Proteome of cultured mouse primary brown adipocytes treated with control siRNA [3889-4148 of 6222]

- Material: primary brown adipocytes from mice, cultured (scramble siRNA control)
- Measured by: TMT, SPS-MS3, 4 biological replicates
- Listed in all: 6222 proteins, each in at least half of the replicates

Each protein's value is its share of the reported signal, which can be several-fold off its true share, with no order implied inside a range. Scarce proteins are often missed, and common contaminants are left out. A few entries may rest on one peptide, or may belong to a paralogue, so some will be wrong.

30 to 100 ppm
symbol	protein id	name
Aatf	Q9JKX4	Protein AATF
Abhd10	Q6PE15	Palmitoyl-protein thioesterase ABHD10, mitochondrial
Adat2	Q6P6J0	tRNA-specific adenosine deaminase 2
Adpgk	Q8VDL4	ADP-dependent glucokinase
Aftph	Q80WT5	Aftiphilin
Aga	Q64191	N(4)-(beta-N-acetylglucosaminyl)-L-asparaginase
Akap13	E9Q394	A-kinase anchor protein 13
Alg10b	Q3UGP8	Dol-P-Glc:Glc(2)Man(9)GlcNAc(2)-PP-Dol alpha-1,2-glucosyltransferase
Alkbh7	Q9D6Z0	Alpha-ketoglutarate-dependent dioxygenase alkB homolog 7, mitochondrial
Amfr	Q9R049	E3 ubiquitin-protein ligase AMFR
Angel2	Q8K1C0	Protein angel homolog 2
Angptl2	Q9R045	Angiopoietin-related protein 2
Appbp2	Q9DAX9	Amyloid protein-binding protein 2
Arglu1	Q3UL36	Arginine and glutamate-rich protein 1
Arhgap10	Q6Y5D8	Rho GTPase-activating protein 10
Arhgef18	Q6P9R4	Rho guanine nucleotide exchange factor 18
Asah1	Q9WV54	Acid ceramidase
Atg2a	Q6P4T0	Autophagy-related protein 2 homolog A
Atg3	Q9CPX6	Ubiquitin-like-conjugating enzyme ATG3
Atp6ap1	Q9R1Q9	V-type proton ATPase subunit S1
B4galt7	Q8R087	Beta-1,4-galactosyltransferase 7
Bcas2	Q9D287	Pre-mRNA-splicing factor SPF27
Becn1	O88597	Beclin-1
Bfar	Q8R079	Bifunctional apoptosis regulator
Bmp2k	Q91Z96	BMP-2-inducible protein kinase
Borcs5	Q9D920	BLOC-1-related complex subunit 5
Bud31	Q6PGH1	Protein BUD31 homolog
C4b	P01029	Complement C4-B
Carnmt1	Q80UY1	Carnosine N-methyltransferase
Casc3	Q8K3W3	Protein CASC3
Ccdc127	Q3TC33	Coiled-coil domain-containing protein 127
Ccdc50	Q810U5	Coiled-coil domain-containing protein 50
Ccm2	Q8K2Y9	Cerebral cavernous malformations protein 2 homolog
Ccn2	P29268	CCN family member 2
Cd99l2	Q8BIF0	CD99 antigen-like protein 2
Cfap418	Q3UJP5	Cilia- and flagella-associated protein 418
Chchd1	Q9CQA6	Small ribosomal subunit protein mS37
Chd6	A3KFM7	Chromodomain-helicase-DNA-binding protein 6
Chek2	Q9Z265	Serine/threonine-protein kinase Chk2
Ciao2a	Q9DCL2	Cytosolic iron-sulfur assembly component 2A
Clca3a1	Q9QX15	Calcium-activated chloride channel regulator 3A-1
Clns1a	Q61189	Methylosome subunit pICln
Comtd1	Q8BIG7	Catechol O-methyltransferase domain-containing protein 1
Crip1	P63254	Cysteine-rich protein 1
Cryzl1	Q921W4	Quinone oxidoreductase-like protein 1
Csnk1d	Q9DC28	Casein kinase I isoform delta
Csnk1g3	Q8C4X2	Casein kinase I isoform gamma-3
Csrp2	P97314	Cysteine and glycine-rich protein 2
Cstf2	Q8BIQ5	Cleavage stimulation factor subunit 2
Ctdp1	Q7TSG2	RNA polymerase II subunit A C-terminal domain phosphatase
Ctsf	Q9R013	Cathepsin F
Ctsh	P49935	Pro-cathepsin H
Dcaf5	Q80T85	DDB1- and CUL4-associated factor 5
Dek	Q7TNV0	Protein DEK
Derl2	Q8BNI4	Derlin-2
Dffa	O54786	DNA fragmentation factor subunit alpha
Dhx57	Q6P5D3	Putative ATP-dependent RNA helicase DHX57
Dnttip2	Q8R2M2	Deoxynucleotidyltransferase terminal-interacting protein 2
Dock10	Q8BZN6	Dedicator of cytokinesis protein 10
Dtx2	Q8R3P2	Probable E3 ubiquitin-protein ligase DTX2
Dynlrb1	P62627	Dynein light chain roadblock-type 1
Elmo2	Q8BHL5	Engulfment and cell motility protein 2
Emc10	Q3TAS6	ER membrane protein complex subunit 10
Emc9	Q9DB76	ER membrane protein complex subunit 9
Entpd6	Q3U0P5	Ectonucleoside triphosphate diphosphohydrolase 6
Eogt	Q8BYW9	EGF domain-specific O-linked N-acetylglucosamine transferase
Epb41l5	Q8BGS1	Band 4.1-like protein 5
Epdr1	Q99M71	Mammalian ependymin-related protein 1
Evi5	P97366	Ecotropic viral integration site 5 protein
Evi5l	H3BKQ3	Ecotropic viral integration site 5-like
Ezh1	P70351	Histone-lysine N-methyltransferase EZH1
Fam20b	Q8VCS3	Glycosaminoglycan xylosylkinase
Fam98c	E9PYD1	Family with sequence similarity 98, member C
Fcgrt	Q61559	IgG receptor FcRn large subunit p51
Fem1b	Q9Z2G0	Protein fem-1 homolog B
Fhip1b	Q3U2I3	FHF complex subunit HOOK-interacting protein 1B
Ftsj1	Q8CBC7	tRNA (cytidine(32)/guanosine(34)-2'-O)-methyltransferase
Gadd45gip1	Q9CR59	Large ribosomal subunit protein mL64
Gatad2a	Q8CHY6	Transcriptional repressor p66 alpha
Gatc	Q8CBY0	Glutamyl-tRNA(Gln) amidotransferase subunit C, mitochondrial
Gbp10	Q000W5	Guanylate-binding protein 10
Get4	Q9D1H7	Golgi to ER traffic protein 4 homolog
Gga2	Q6P5E6	ADP-ribosylation factor-binding protein GGA2
Gipc1	Q9Z0G0	PDZ domain-containing protein GIPC1
Git1	Q68FF6	ARF GTPase-activating protein GIT1
Glb1	P23780	Beta-galactosidase
Glipr2	Q9CYL5	Golgi-associated plant pathogenesis-related protein 1
Glo1	Q9CPU0	Lactoylglutathione lyase
Gna11	P21278	Guanine nucleotide-binding protein subunit alpha-11
Gna12	P27600	Guanine nucleotide-binding protein subunit alpha-12
Gng5	Q80SZ7	Guanine nucleotide-binding protein G(I)/G(S)/G(O) subunit gamma-5
Gramd2b	Q6PEM6	GRAM domain-containing protein 2B
Gsk3b	Q9WV60	Glycogen synthase kinase-3 beta
Gtpbp3	Q923K4	5-taurinomethyluridine-[tRNA] synthase subunit GTPB3, mitochondrial
Hdac6	Q9Z2V5	Protein deacetylase HDAC6
Helb	Q6NVF4	DNA helicase B
Hmgn1	P18608	Non-histone chromosomal protein HMG-14
Hps5	P59438	BLOC-2 complex member HPS5
Hsd11b1	P50172	11-beta-hydroxysteroid dehydrogenase 1
Hsd17b7	O88736	3-keto-steroid reductase/17-beta-hydroxysteroid dehydrogenase 7
Hspa13	Q8BM72	Heat shock 70 kDa protein 13
Hspa2	P17156	Heat shock-related 70 kDa protein 2
Htra1	Q9R118	Serine protease HTRA1
Ifrd1	P19182	Interferon-related developmental regulator 1
Iigp1	Q9QZ85	Interferon-inducible GTPase 1
Ikbkg	O88522	NF-kappa-B essential modulator
Immp2l	Q8BPT6	Mitochondrial inner membrane protease subunit 2
Ints11	Q9CWS4	Integrator complex subunit 11
Ints14	Q8R3P6	Integrator complex subunit 14
Ints9	Q8K114	Integrator complex subunit 9
Iws1	Q8C1D8	Protein IWS1 homolog
Kctd6	Q8BNL5	BTB/POZ domain-containing protein KCTD6
Khdrbs3	Q9R226	KH domain-containing, RNA-binding, signal transduction-associated protein 3
Kif3a	P28741	Kinesin-like protein KIF3A
Ldhd	Q7TNG8	Probable D-lactate dehydrogenase, mitochondrial
Lrrc8d	Q8BGR2	Volume-regulated anion channel subunit LRRC8D
Map3k5	O35099	Mitogen-activated protein kinase kinase kinase 5
Mark2	Q05512	Serine/threonine-protein kinase MARK2
Mboat7	Q8CHK3	Membrane-bound acylglycerophosphatidylinositol O-acyltransferase MBOAT7
Mcm2	P97310	DNA replication licensing factor MCM2
Med25	Q8VCB2	Mediator of RNA polymerase II transcription subunit 25
Mief1	Q8BGV8	Mitochondrial dynamics protein MID51
Mospd2	Q9CWP6	Motile sperm domain-containing protein 2
Mrpl55	Q9CZ83	Large ribosomal subunit protein mL55
Msrb3	Q8BU85	Methionine-R-sulfoxide reductase B3, mitochondrial
Mtif3	Q9CZD5	Translation initiation factor IF-3, mitochondrial
Mtmr2	Q9Z2D1	Phosphatidylinositol-3,5-bisphosphate 3-phosphatase MTMR2
Mto1	Q923Z3	5-taurinomethyluridine-[tRNA] synthase subunit MTO1, mitochondrial
Mtrf1	Q8K126	Peptide chain release factor 1, mitochondrial
Mycbp	Q9EQS3	c-Myc-binding protein
Myo9b	Q9QY06	Unconventional myosin-IXb
Myorg	Q69ZQ1	Myogenesis-regulating glycosidase
Natd1	Q9DBW3	Protein NATD1
Nck1	Q99M51	SH2/SH3 adapter protein Nck1
Ncstn	P57716	Nicastrin
Ndufa11	Q9D8B4	NADH dehydrogenase [ubiquinone] 1 alpha subcomplex subunit 11
Ndufab1	Q9CR21	Acyl carrier protein, mitochondrial
Nfyc	P70353	Nuclear transcription factor Y subunit gamma
Nmral1	Q8K2T1	NmrA-like family domain-containing protein 1
Nop14	Q8R3N1	Nucleolar protein 14
Nr3c1	P06537	Glucocorticoid receptor
Nrbf2	Q8VCQ3	Nuclear receptor-binding factor 2
Nt5dc3	Q3UHB1	5'-nucleotidase domain-containing protein 3
Nutf2	P61971	Nuclear transport factor 2
Ormdl3	Q9CPZ6	ORM1-like protein 3
Otud7b	B2RUR8	OTU domain-containing protein 7B
Parp14	Q2EMV9	Protein mono-ADP-ribosyltransferase PARP14
Pbdc1	Q9D0B6	Protein PBDC1
Pdgfrb	P05622	Platelet-derived growth factor receptor beta
Pdp1	Q3UV70	[Pyruvate dehydrogenase [acetyl-transferring]]-phosphatase 1, mitochondrial
Pex10	B1AUE5	Peroxisome biogenesis factor 10
Pfdn1	Q9CWM4	Prefoldin subunit 1
Phf14	Q9D4H9	PHD finger protein 14
Phf5a	P83870	PHD finger-like domain-containing protein 5A
Pin1	Q9QUR7	Peptidyl-prolyl cis-trans isomerase NIMA-interacting 1
Pitpnm2	Q6ZPQ6	Membrane-associated phosphatidylinositol transfer protein 2
Pla2g4a	P47713	Cytosolic phospholipase A2
Plekha2	Q9ERS5	Pleckstrin homology domain-containing family A member 2
Polr2k	Q63871	DNA-directed RNA polymerases I, II, and III subunit RPABC4
Polr3e	Q9CZT4	DNA-directed RNA polymerase III subunit RPC5
Ppp2ca	P63330	Serine/threonine-protein phosphatase 2A catalytic subunit alpha isoform
Ppp2r5e	Q61151	Serine/threonine-protein phosphatase 2A 56 kDa regulatory subunit epsilon isoform
Ppp4c	P97470	Serine/threonine-protein phosphatase 4 catalytic subunit
Ppp4r1	E9QPR5	Serine/threonine-protein phosphatase 4 regulatory subunit 1
Pqbp1	Q91VJ5	Polyglutamine-binding protein 1
Prkaa2	Q8BRK8	5'-AMP-activated protein kinase catalytic subunit alpha-2
Prkd1	Q62101	Serine/threonine-protein kinase D1
Prkd2	Q8BZ03	Serine/threonine-protein kinase D2
Prpf39	Q8K2Z2	Pre-mRNA-processing factor 39
Psmd7	P26516	26S proteasome non-ATPase regulatory subunit 7
Q99KU6	Q99KU6	Bombesin receptor-activated protein C6orf89 homolog
Rab23	P35288	Ras-related protein Rab-23
Rab32	Q9CZE3	Ras-related protein Rab-32
Rab8b	P61028	Ras-related protein Rab-8B
Rac2	Q05144	Ras-related C3 botulinum toxin substrate 2
Ranbp6	Q8BIV3	Ran-binding protein 6
Rbck1	Q9WUB0	RanBP-type and C3HC4-type zinc finger-containing protein 1
Rc3h1	Q4VGL6	Roquin-1
Rchy1	Q9CR50	RING finger and CHY zinc finger domain-containing protein 1
Retsat	Q64FW2	All-trans-retinol 13,14-reductase
Rfc5	Q9D0F6	Replication factor C subunit 5
Ric8a	Q3TIR3	Chaperone Ric-8A
Rpp40	Q8R1F9	Ribonuclease P protein subunit p40
Rprd2	Q6NXI6	Regulation of nuclear pre-mRNA domain-containing protein 2
Rpusd4	Q9CWX4	Pseudouridylate synthase RPUSD4, mitochondrial
Rrp9	Q91WM3	U3 small nucleolar RNA-interacting protein 2
Rsf1	E9PWW9	Remodeling and spacing factor 1
Rufy1	Q8BIJ7	RUN and FYVE domain-containing protein 1
Rufy3	Q9D394	Protein RUFY3
Rxrb	P28704	Retinoic acid receptor RXR-beta
Sap30bp	Q02614	SAP30-binding protein
Sardh	Q99LB7	Sarcosine dehydrogenase, mitochondrial
Scarb1	Q61009	Scavenger receptor class B member 1
Scrn2	Q8VCA8	Secernin-2
Sdcbp	O08992	Syntenin-1
Sgcb	P82349	Beta-sarcoglycan
Sh3bp1	P55194	SH3 domain-binding protein 1
Sik3	Q6P4S6	Serine/threonine-protein kinase SIK3
Slc12a2	P55012	Solute carrier family 12 member 2
Slc16a10	Q3U9N9	Monocarboxylate transporter 10
Slc4a1ap	E9PX68	Solute carrier family 4 (anion exchanger), member 1, adaptor protein
Slc5a6	Q5U4D8	Sodium-dependent multivitamin transporter
Slc9a6	A1L3P4	Sodium/hydrogen exchanger 6
Smarcb1	Q9Z0H3	SWI/SNF-related matrix-associated actin-dependent regulator of chromatin subfamily B member 1
Smug1	Q6P5C5	Single-strand selective monofunctional uracil DNA glycosylase
Snta1	Q61234	Alpha-1-syntrophin
Snx7	F8WI30	Sorting nexin-7
Sord	Q64442	Sorbitol dehydrogenase
Sorl1	O88307	Sortilin-related receptor
Spast	Q9QYY8	Spastin
Spen	Q62504	Msx2-interacting protein
Spg21	Q9CQC8	Maspardin
Srcap	A0A087WQ44	Snf2-related CREBBP activator protein
Srfbp1	Q9CZ91	Serum response factor-binding protein 1
Stard9	Q80TF6	StAR-related lipid transfer protein 9
Stat5b	P42232	Signal transducer and activator of transcription 5B
Steep1	Q8VDP2	STING ER exit protein
Stradb	Q8K4T3	STE20-related kinase adapter protein beta
Sumo2	P61957	Small ubiquitin-related modifier 2
Surf6	P70279	Surfeit locus protein 6
Taf6	Q62311	Transcription initiation factor TFIID subunit 6
Tapt1	Q4VBD2	Transmembrane anterior posterior transformation protein 1
Tax1bp3	Q9DBG9	Tax1-binding protein 3
Tbce	Q8CIV8	Tubulin-specific chaperone E
Thbs2	Q03350	Thrombospondin-2
Tm9sf1	Q9DBU0	Transmembrane 9 superfamily member 1
Tmem126b	Q9D1R1	Complex I assembly factor TMEM126B, mitochondrial
Tmem186	Q9CR76	Transmembrane protein 186
Tmem65	Q4VAE3	Transmembrane protein 65
Tmem68	Q9D850	DGAT1/2-independent enzyme synthesizing storage lipids
Tmlhe	Q91ZE0	Trimethyllysine dioxygenase, mitochondrial
Tomm20	Q9DCC8	Mitochondrial import receptor subunit TOM20 homolog
Trappc6b	Q9D289	Trafficking protein particle complex subunit 6B
Trmt11	E9QKG3	tRNA (guanine(10)-N2)-methyltransferase homolog
Trub2	Q91WG3	Pseudouridylate synthase TRUB2, mitochondrial
Tspan31	Q9CQ88	Tetraspanin-31
Ttc13	A0A1L1SSC7	Tetratricopeptide repeat domain 13
Ttl	P38585	Tubulin--tyrosine ligase
Ttn	A2ASS6	Titin
Tyw1	Q8BJM7	S-adenosyl-L-methionine-dependent tRNA 4-demethylwyosine synthase TYW1
Ube2e3	P52483	Ubiquitin-conjugating enzyme E2 E3
Ube2f	Q9CY34	NEDD8-conjugating enzyme UBE2F
Ube2q1	Q7TSS2	Ubiquitin-conjugating enzyme E2 Q1
Urb2	E9Q7L1	URB2 ribosome biogenesis 2 homolog (S. cerevisiae)
Uri1	Q3TLD5	Unconventional prefoldin RPB5 interactor
Usp34	Q6ZQ93	Ubiquitin carboxyl-terminal hydrolase 34
Usp45	Q8K387	Ubiquitin carboxyl-terminal hydrolase 45
Vcam1	P29533	Vascular cell adhesion protein 1
Vps37a	Q8CHS8	Vacuolar protein sorting-associated protein 37A
Vrk2	Q8BN21	Serine/threonine-protein kinase VRK2
Wdr36	Q3TAQ9	WD repeat domain 36
Wdr4	Q9EP82	tRNA (guanine-N(7)-)-methyltransferase non-catalytic subunit WDR4
Wdr47	Q8CGF6	WD repeat-containing protein 47
Wwc2	Q6NXJ0	Protein WWC2
Zfand5	O88878	AN1-type zinc finger protein 5
Zfyve16	Q80U44	Zinc finger FYVE domain-containing protein 16
Zfyve21	Q8VCM3	Zinc finger FYVE domain-containing protein 21
Zmiz1	Q6P1E1	Zinc finger MIZ domain-containing protein 1
Znf326	O88291	DBIRD complex subunit ZNF326
Znrd2	P56873	Protein ZNRD2